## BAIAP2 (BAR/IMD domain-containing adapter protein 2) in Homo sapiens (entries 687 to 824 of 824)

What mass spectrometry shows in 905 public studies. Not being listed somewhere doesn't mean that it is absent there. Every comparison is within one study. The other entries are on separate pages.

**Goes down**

* 5 uM brequinar (7 days) vs DMSO, in human PaTu-8902 pancreatic cancer cells: 2.2-fold (n=3)
* PC3 prostate cancer cells vs benign RWPE-1 cells, both in MEM, in human PC3 prostate cancer cells vs human RWPE-1 benign prostate epithelial cells: 3.3-fold (n=3)
* STAU1 knockdown vs control, in human RD embryonal rhabdomyosarcoma cells: 1.6-fold (n=3)
* day 18 vs day 0 of neuronal induction, 3D culture, in human ReNcell neural stem cells differentiated into neurons: 1.3-fold (n=2)
* rosiglitazone vs DMSO (8 days), in in vitro differentiated human SGBS adipocytes: 1.6-fold (n=3)
* differentiated vs undifferentiated, wild type, in human SH-SY5Y neuroblastoma cells: 2.6-fold (n=3)
* 2 days after wounding vs 1 day after wounding, in full-thickness skin biopsies from leg wounds of healthy older adults: 1.3-fold (n=14)
* 7 days after wounding vs 1 day after wounding, in full-thickness skin biopsies from leg wounds of healthy older adults: 1.4-fold (n=14)
* oxaliplatin vs untreated, both with scramble siRNA, in human SW620 colorectal cancer cells: quantified only in siScramble (n=3)
* oxaliplatin vs untreated, both with OGT knockdown, in human SW620 colorectal cancer cells: quantified only in siOGT (n=3)
* semantic dementia vs non-demented controls, in laser-microdissected grey matter of temporal cortex from human post-mortem brain: 1.7-fold (n=22)
* MVA infection (12 h) vs mock-infected (12 h), in PMA-differentiated human THP-1 macrophages: 1.5-fold (n=2)
* MVA infection with cytosine arabinoside (12 h) vs mock-infected (12 h), in PMA-differentiated human THP-1 macrophages: 1.5-fold (n=2)
* etoposide-resistant WERI-ETOR vs parental WERI-RB1, in human WERI-RB1 retinoblastoma cells: 1.5-fold (n=5)
* MS chronic inactive lesion vs control white matter, in laser-microdissected formalin-fixed post-mortem human brain tissue: 8.4-fold (n=3)

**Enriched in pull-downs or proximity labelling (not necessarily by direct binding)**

* CAR-BirA BioID vs control construct, in streptavidin pull-downs from human 16HBE bronchial epithelial cells: 14-fold (n=4)
* wild-type KRAS PhastID pull-down vs no-bait control, in PhastID proximity-labeling streptavidin pull-downs from human A549 cells: 40-fold (n=3)
* KRAS G12C PhastID pull-down vs no-bait control, in PhastID proximity-labeling streptavidin pull-downs from human A549 cells: 15-fold (n=3)
* KRAS G12D PhastID pull-down vs no-bait control, in PhastID proximity-labeling streptavidin pull-downs from human A549 cells: 15-fold (n=3)
* KRAS G12V PhastID pull-down vs no-bait control, in PhastID proximity-labeling streptavidin pull-downs from human A549 cells: 10-fold (n=3)
* CD9-TurboID vs cytosolic TurboID, 30 min biotin, in streptavidin pull-downs of biotinylated proteins from CD9-knockout human A549 lung epithelial cells: 73-fold (n=3)
* CD9-TurboID vs cytosolic TurboID, 60 min biotin, in streptavidin pull-downs of biotinylated proteins from CD9-knockout human A549 lung epithelial cells: 110-fold (n=3)
* CD9-TurboID vs cytosolic TurboID, 240 min biotin, in streptavidin pull-downs of biotinylated proteins from CD9-knockout human A549 lung epithelial cells: 39-fold (n=3)
* RAF1 catalytic domain-TurboID vs GFP-TurboID, both in full medium, in streptavidin pull-downs of biotinylated proteins from human cells with doxycycline-inducible TurboID fusions: 2.4-fold (n=3)
* Kir2.1 wild-type BioID vs transmembrane control BioID, in BirA*-FLAG bait BioID streptavidin pull-downs from human Flp-In T-REx 293 cells: 2.9-fold (n=3)
* PLPBP co-immunoprecipitation vs control IgG, in co-immunoprecipitations from human HEK293 cells: quantified only in PLPBP IP (n=4)
* APEX2-CFTR WT pull-down vs non-transfected cells, in streptavidin pull-downs of biotinylated proteins from human HEK293 cells: quantified only in APEX2-CFTR WT (n=3)
* LYN-miniTurbo pull-down vs GFP-miniTurbo, both DMSO, in streptavidin pull-downs of miniTurbo proximity labelling in human Flp-In T-REx 293 cells: 3.2-fold (n=3)
* TurboID-TMEM192 vs cytosolic TurboID-NES, both after starvation and replenishment, in streptavidin pull-downs of biotinylated proteins from human Flp-In T-REx 293 cells expressing TurboID fusions: 18-fold (n=3)
* TurboID-RNF10 (24 h) pull-down vs TurboID-eGFP (6 h induction) pull-down, in streptavidin pull-downs of biotinylated proteins from human HEK293 Flp-In cells expressing TurboID-RNF10 vs streptavidin pull-downs of biotinylated proteins from human HEK293 Flp-In cells expressing TurboID-eGFP: 2.8-fold (n=3)
* APEX2-SEC13 vs APEX2 alone, in TECPR2 mutant cells, in human 293T cells expressing APEX2 alone or APEX2-tagged ER exit site components: quantified only in MUT SEC13 (n=4)
* miniTurbo-CSNK1G1 (30 min biotin) vs miniTurbo-V5 alone (60 min biotin), in streptavidin pull-downs from human HEK293T cells: quantified only in CK1γ1 bait (n=3)
* miniTurbo-CSNK1G3 (30 min biotin) vs miniTurbo-V5 alone (60 min biotin), in streptavidin pull-downs from human HEK293T cells: quantified only in CK1γ3 bait (n=3)
* APEX2-HspB2 with equimolar HspB3 vs APEX2-NLS control, in streptavidin pull-downs of biotinylated proteins from human HEK293T cells: 2.6-fold (n=2)
* wild-type ZFP36L1-APEX2 pull-down vs GFP-APEX2 control, in streptavidin pull-downs of APEX2-labelled proteins from human HEK293T cells expressing APEX2 fusion constructs: 2.6-fold (n=3)
* 3xFLAG-SidL-H571A pull-down vs 3xFLAG-GFP pull-down, in anti-FLAG pull-downs from human HEK293T cells transfected with 3xFLAG-tagged constructs: quantified only in SidL-H571A bait (n=3)
* Flag-GFP-NHSL3 i2 pull-down vs Flag-GFP alone, in tandem affinity purifications (anti-FLAG then anti-GFP) from human MCF10A cells stably expressing Flag-GFP-tagged proteins: quantified only in NHSL3 i2 (n=3)
* BirA*-KRasG12V pull-down vs BirA* alone, cells on plastic dishes, in streptavidin pull-downs from a human pancreatic cell line (KP4, Suit-2 or h6c7) expressing BirA* constructs: quantified only in KRas plastic (n=3)
* poly(I:C) vs poly(C), in nucleic acid affinity pull-downs from lysates of human THP-1 cells: quantified only in poly(I:C) (n=4)

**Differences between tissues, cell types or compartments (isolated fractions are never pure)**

* late vs early endosomes, infected without amphotericin B, in Homo sapiens A549 cells: 3.7-fold lower (n=3)
* density fraction 7 (mitochondria-enriched EVs) vs fraction 4 (endo-lysosomal-enriched EVs), in extracellular vesicles isolated by density gradient from postmortem brain tissue of individuals with Alzheimer's disease: 1.5-fold lower (n=8)
* CAF secretome vs colorectal cancer cell secretome, in Homo sapiens culture medium: 1.5-fold lower (n=9)
* isolated cerebral vessels vs bulk cortical tissue, in cortical brain tissue of healthy adult humans: 5.2-fold lower (n=4)
* heavy EVs vs small EVs, in conditioned medium of human DiFi colorectal cancer cells grown in a 3D hollow-fiber bioreactor: 9.7-fold lower (n=4)
* non-vesicular fraction vs small EVs, in conditioned medium of human DiFi colorectal cancer cells grown in a 3D hollow-fiber bioreactor: quantified only in Small EVs (n=4)
* HBMEC/ciB vs hCMEC/D3 plasma membrane, in Homo sapiens plasma membrane: 3.9-fold lower (n=3)
* plasma membrane vs crude membrane in hCMEC/D3 cells, in Homo sapiens hCMEC/D3 cells: 1.5-fold higher (n=3)
* immortalized HCMEC/D3 cells vs primary HBMVEC, in Homo sapiens: 5.2-fold higher (n=3)
* HCT116 vs HCT15 cells, both with BSA vehicle, in Homo sapiens: 1.9-fold higher (n=6)
* microsomes vs cell lysate, in human HEK293T cells expressing cleavable epitope-tagged SEC61b: 2-fold higher (n=3)
* HLE cells vs PH5CH hepatocytes, in Homo sapiens: 2-fold lower (n=3)
* HT-29 cells vs iPSCs, in Homo sapiens: 3.9-fold higher (n=3)
* neurites vs somata, wild-type ZNF804A, in Homo sapiens iPSC-derived cortical neurons: 2.1-fold higher (n=5)
* CD44-negative GLAST-negative oligodendrocyte-like cells vs CD44-positive GLAST-positive astrocyte-like cells, in sorted cells of the IDH1-mutant astrocytoma-derived line LGG275 after growth factor withdrawal: 3.3-fold lower (n=3)
* hSYN1::dTomato+ neurons vs SOX2::EGFP+ progenitors at day 60, in Homo sapiens: 1.6-fold higher (n=3)
* RKO cells vs iPSCs, in Homo sapiens: 1.6-fold higher (n=3)
* SCC-25 cells vs HSC-6 cells, in Homo sapiens: 2.5-fold lower (n=3)
* small extracellular vesicles vs cell lysate, in human SW480 colorectal cancer cells: 71-fold higher (n=3)
* large extracellular vesicles vs cell lysate, in human SW480 colorectal cancer cells: 52-fold higher (n=3)
* small membrane-bound remnants vs cell lysate, in human SW480 colorectal cancer cells: 6.2-fold higher (n=3)
* small extracellular vesicles vs cell lysate, in human SW620 colorectal cancer cells: 55-fold higher (n=3)
* large extracellular vesicles vs cell lysate, in human SW620 colorectal cancer cells: 37-fold higher (n=3)
* extracellular vesicles vs whole cell lysate, in Homo sapiens trophectoderm stem cells: 5.8-fold higher (n=6)
* white matter vs cortex in control brain, in laser-microdissected formalin-fixed post-mortem human brain tissue: 3.8-fold lower (n=3)

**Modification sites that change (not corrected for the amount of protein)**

* S256 phosphorylation (Q9UQB8): vvDD-IL2 vaccinia virus infection vs mock, in human PANC-1 pancreatic carcinoma cells: 1.7-fold higher (n=4)
* S259 phosphorylation (Q9UQB8): SARS-CoV-2 infection (24 h) vs mock, in human A549-ACE2 cells: 2.3-fold lower (n=3)
* S259 phosphorylation (Q9UQB8): 4 days vs 0 min of differentiation, in human pluripotent stem cells differentiating into cerebral organoids: 1.3-fold higher (n=4)
* S259 phosphorylation (Q9UQB8): 8 days vs 0 min of differentiation, in human pluripotent stem cells differentiating into cerebral organoids: 1.5-fold higher (n=4)
* S261 phosphorylation (Q9UQB8): HBSS starvation (1 h) vs fed DMEM, in human A549 cells: 1.6-fold lower (n=6)
* S261 phosphorylation (Q9UQB8): vvDD-IL2 vaccinia virus infection vs mock, in human PANC-1 pancreatic carcinoma cells: 1.6-fold lower (n=4)
* S261 phosphorylation (Q9UQB8): 8 days vs 0 min of differentiation, in human pluripotent stem cells differentiating into cerebral organoids: 1.5-fold higher (n=4)
* S263 phosphorylation (Q9UQB8): 10% serum (10 min) vs untreated, in human MIA PaCa-2 cells: 2.3-fold higher (n=4)
* S263 phosphorylation (Q9UQB8): 10% serum (10 min) vs untreated, in human ML-1 cells: 2.3-fold higher (n=4)
* S268 phosphorylation (Q9UQB8): vvDD-IL2 vaccinia virus infection vs mock, in human PANC-1 pancreatic carcinoma cells: 2.8-fold higher (n=4)
* S311 phosphorylation (Q9UQB8): HBSS starvation (1 h) vs fed DMEM, in human A549 cells: 2.3-fold lower (n=6)
* S323 phosphorylation (Q9UQB8): vvDD-IL2 vaccinia virus infection vs mock, in human PANC-1 pancreatic carcinoma cells: 2-fold higher (n=4)
* S325 phosphorylation (Q9UQB8): CT45 siRNA vs control siRNA, untreated, in human 59M ovarian cancer cells: 6.5-fold lower (n=4)
* S325 phosphorylation (Q9UQB8): 500 nM HSND80 (4 h) vs DMSO, in human MDA-MB-231 breast cancer cells: 2.9-fold lower (n=4)
* S325 phosphorylation (Q9UQB8): 500 nM HSND80 (24 h) vs DMSO, in human MDA-MB-231 breast cancer cells: 3.1-fold lower (n=4)
* S325 phosphorylation (Q9UQB8): copanlisib plus subasumstat (24 h) vs vehicle control (24 h), in human pancreatic ductal adenocarcinoma cells: 1.5-fold lower (n=3)
* S325 phosphorylation (Q9UQB8): USP7 inhibitor (4 h) vs untreated, in human retinal pigment epithelial cells: 1.4-fold lower (n=2)
* S325 phosphorylation (Q9UQB8): okadaic acid vs untreated, in human retinal pigment epithelial cells: 2.2-fold lower (n=3)
* S325 phosphorylation (Q9UQB8): LB-100 (4 µM, 12 h) vs untreated, in human SW-480 colorectal adenocarcinoma cells: 2.1-fold higher (n=4)
* S325 phosphorylation (Q9UQB8): MRTX1257 (72 h) vs DMSO, in human SW837 colorectal cancer cells: 1.3-fold higher (n=4)
* S336 phosphorylation (Q9UQB8): 10% serum (10 min) vs untreated, in human HaCaT cells: 3-fold higher (n=4)
* S336 phosphorylation (Q9UQB8): cisplatin for 24 h vs untreated, V5-CT45 cells, in human OVCAR5 ovarian cancer cells: 1.8-fold lower (n=4)
* S352 phosphorylation (Q9UQB8): cisplatin for 24 h vs untreated, V5-CT45 cells, in human OVCAR5 ovarian cancer cells: quantified only in CT45 cisplatin 24h (n=4)
* S364 phosphorylation (Q9UQB8): 8 days vs 0 min of differentiation, in human pluripotent stem cells differentiating into cerebral organoids: 1.7-fold higher (n=4)
* S366 phosphorylation (Q9UQB8): CT45 siRNA vs control siRNA, untreated, in human 59M ovarian cancer cells: 2.3-fold lower (n=4)
* S366 phosphorylation (Q9UQB8): CT45 siRNA vs control siRNA, carboplatin, in human 59M ovarian cancer cells: 2.6-fold lower (n=4)
* S366 phosphorylation (Q9UQB8): 10% serum (10 min) vs untreated, in human cardiac myocytes (HCM) in culture: 1.5-fold lower (n=4)
* S366 phosphorylation (Q9UQB8): vvDD-IL2 vaccinia virus infection vs mock, in human PANC-1 pancreatic carcinoma cells: 1.6-fold lower (n=4)
* S366 phosphorylation (Q9UQB8): okadaic acid vs untreated, in human retinal pigment epithelial cells: 1.6-fold higher (n=3)
* S366 phosphorylation (Q9UQB8): DYRK1B-SFB overexpression (doxycycline, 36 h) vs DYRK1B control line, in human RPE1 epithelial cells: 1.3-fold lower (n=2)
* S366 phosphorylation (Q9UQB8): DYRK1A(WT)-SFB overexpression vs parental, in human RPE-1 retinal pigment epithelial cells: 1.4-fold higher (n=4)
* S366 phosphorylation (Q9UQB8): kinase-dead DYRK1A(K188R)-SFB vs wild-type DYRK1A-SFB overexpression, in human RPE-1 retinal pigment epithelial cells: 1.4-fold lower (n=4)
* S366 phosphorylation (Q9UQB8): SCF (30 min) vs untreated, in human skin-derived mast cells cultured from skin: 2.8-fold lower (n=3)
* S366 phosphorylation (Q9UQB8): SCF (30 min) vs untreated, in human skin-derived mast cells cultured from foreskin tissue: 2.8-fold lower (n=3)
* S366 phosphorylation (Q9UQB8): 4 days vs 0 min of differentiation, in human pluripotent stem cells differentiating into cerebral organoids: 1.5-fold higher (n=4)
* S366 phosphorylation (Q9UQB8): 8 days vs 0 min of differentiation, in human pluripotent stem cells differentiating into cerebral organoids: 2.3-fold higher (n=4)
* S384 phosphorylation (Q9UQB8): Salmonella infection (30 min) vs uninfected, in human HCT116 cells: 2.7-fold higher (n=3)
* S384 phosphorylation (Q9UQB8): Salmonella infection (2 h) vs uninfected, in human HCT116 cells: 2.7-fold higher (n=3)
* S395 phosphorylation (Q9UQB8): Salmonella infection (2 h) vs uninfected, in human HCT116 cells: 1.5-fold higher (n=3)
* S395 phosphorylation (Q9UQB8): Salmonella infection for 2 h vs 30 min, in human HCT116 cells: 1.6-fold higher (n=3)
* S446 phosphorylation (Q9UQB8): 10% serum (10 min) vs untreated, in human HaCaT cells: 2.6-fold higher (n=4)
* S446 phosphorylation (Q9UQB8): 10% serum (10 min) vs untreated, in human ML-1 cells: 2-fold higher (n=4)
* S454 phosphorylation (Q9UQB8): hypoxia and glucose deprivation vs normoxia and glucose-replete, in human 5637 bladder cancer cells: 1.9-fold higher (n=3)
* S454 phosphorylation (Q9UQB8): CT45 siRNA vs control siRNA, untreated, in human 59M ovarian cancer cells: 2.2-fold lower (n=4)
* S454 phosphorylation (Q9UQB8): CT45 siRNA vs control siRNA, carboplatin, in human 59M ovarian cancer cells: 2.8-fold lower (n=4)
* S454 phosphorylation (Q9UQB8): 10% serum (10 min) vs untreated, in human cardiac myocytes (HCM) in culture: 300-fold lower (n=4)
* S454 phosphorylation (Q9UQB8): 10% serum (10 min) vs untreated, in human DLD-1 cells: 1.6-fold lower (n=4)
* S454 phosphorylation (Q9UQB8): 10% serum (10 min) vs untreated, in human ML-1 cells: 7.3-fold lower (n=4)
* S454 phosphorylation (Q9UQB8): cisplatin for 24 h vs untreated, V5-CT45 cells, in human OVCAR5 ovarian cancer cells: 1.5-fold lower (n=4)
* S454 phosphorylation (Q9UQB8): vvDD-IL2 vaccinia virus infection vs mock, in human PANC-1 pancreatic carcinoma cells: 2-fold lower (n=4)
* S454 phosphorylation (Q9UQB8): SCF (8 min) vs untreated, in human skin-derived mast cells cultured from skin: 4.6-fold lower (n=3)
* S454 phosphorylation (Q9UQB8): 4 days vs 0 min of differentiation, in human pluripotent stem cells differentiating into cerebral organoids: 1.6-fold higher (n=4)
* S454 phosphorylation (Q9UQB8): 8 days vs 0 min of differentiation, in human pluripotent stem cells differentiating into cerebral organoids: 2.4-fold higher (n=4)
* S454 phosphorylation (Q9UQB8): 10 µM ALGERNON (72 h) vs untreated, in human U251 glioblastoma cells: 1.6-fold lower (n=4)
* S492 phosphorylation (Q9UQB8): 10% serum (10 min) vs untreated, in human cardiac myocytes (HCM) in culture: 63-fold higher (n=4)
* S492 phosphorylation (Q9UQB8): 8 days vs 0 min of differentiation, in human pluripotent stem cells differentiating into cerebral organoids: 1.6-fold higher (n=4)
* T253 phosphorylation (Q9UQB8): 10% serum (10 min) vs untreated, in human HaCaT cells: 2.5-fold higher (n=4)
* T340 phosphorylation (Q9UQB8): hypoxia and glucose deprivation vs normoxia and glucose-replete, in human 5637 bladder cancer cells: 4.5-fold higher (n=3)
* T340 phosphorylation (Q9UQB8): Prostetin (250 nM, 1 h) vs DMSO, both stimulated with bFGF, in human D425 medulloblastoma cells: 1.9-fold lower (n=3)
* T340 phosphorylation (Q9UQB8): 10% serum (10 min) vs untreated, in human HaCaT cells: 1.6-fold higher (n=4)
* T340 phosphorylation (Q9UQB8): Salmonella infection (30 min) vs uninfected, in human HCT116 cells: 1.9-fold lower (n=3)
* T340 phosphorylation (Q9UQB8): 10% serum (10 min) vs untreated, in human MIA PaCa-2 cells: 1.6-fold higher (n=4)
* T340 phosphorylation (Q9UQB8): DYRK1A(WT)-SFB overexpression vs parental, in human RPE-1 retinal pigment epithelial cells: 1.4-fold higher (n=4)
* T340 phosphorylation (Q9UQB8): SCF (8 min) vs untreated, in human skin-derived mast cells cultured from skin: 2.3-fold lower (n=3)
* T340 phosphorylation (Q9UQB8): 8 days vs 0 min of differentiation, in human pluripotent stem cells differentiating into cerebral organoids: 2-fold higher (n=4)
* T340 phosphorylation (Q9UQB8): 10 µM ALGERNON (72 h) vs untreated, in human U251 glioblastoma cells: 1.9-fold lower (n=4)
* T348 phosphorylation (Q9UQB8): cisplatin for 24 h vs untreated, V5-CT45 cells, in human OVCAR5 ovarian cancer cells: quantified only in CT45 cisplatin 24h (n=4)
* T360 phosphorylation (Q9UQB8): Prostetin (250 nM, 1 h) vs DMSO, both stimulated with bFGF, in human D425 medulloblastoma cells: 1.7-fold lower (n=3)
* T360 phosphorylation (Q9UQB8): DYRK1A(WT)-SFB overexpression vs parental, in human RPE-1 retinal pigment epithelial cells: 1.4-fold higher (n=4)
* T360 phosphorylation (Q9UQB8): kinase-dead DYRK1A(K188R)-SFB vs wild-type DYRK1A-SFB overexpression, in human RPE-1 retinal pigment epithelial cells: 1.3-fold lower (n=4)
* T455 phosphorylation (Q9UQB8): 4 days vs 0 min of differentiation, in human pluripotent stem cells differentiating into cerebral organoids: 1.6-fold higher (n=4)
* T455 phosphorylation (Q9UQB8): 8 days vs 0 min of differentiation, in human pluripotent stem cells differentiating into cerebral organoids: 2.4-fold higher (n=4)
* Y337 phosphotyrosine (Q9UQB8): ETC-159 (56 h) vs vehicle, in orthotopic xenograft tumours of human HPAF-II pancreatic cancer cells in NSG mice: 2.4-fold higher (n=5)
* Y491 phosphorylation (Q9UQB8): 10% serum (10 min) vs untreated, in human cardiac myocytes (HCM) in culture: 21-fold lower (n=4)